## Bile acids in feces of the Hispaniolan hutia (Plagiodontia aedium)

A bile acid extract of feces from the Hispaniolan hutia, a rodent native to Hispaniola, was analysed by reverse-phase LC-MS/MS as part of a survey of bile acids across many animal species. The liver makes bile acids from cholesterol and links them to glycine or taurine before secreting them into the gut. There, bacteria remove these amino acids and strip hydroxyl groups, turning primary bile acids such as cholic and chenodeoxycholic acid into secondary ones such as deoxycholic and lithocholic acid.

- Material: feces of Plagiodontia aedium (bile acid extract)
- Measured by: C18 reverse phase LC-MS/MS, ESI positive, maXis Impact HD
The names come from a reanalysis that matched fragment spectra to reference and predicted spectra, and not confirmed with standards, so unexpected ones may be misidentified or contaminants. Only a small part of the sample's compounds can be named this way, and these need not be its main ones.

- Cholic acid
- Glycocholic acid
- Taurolithocholic acid

The matches include the primary bile acid cholic acid in both its free and glycine-conjugated forms, and a taurine conjugate of the secondary bile acid lithocholic acid. Feces therefore carried bile acids at several stages of host conjugation and bacterial processing. This is a short spectral-match list, so many bile acids of this species may have gone undetected.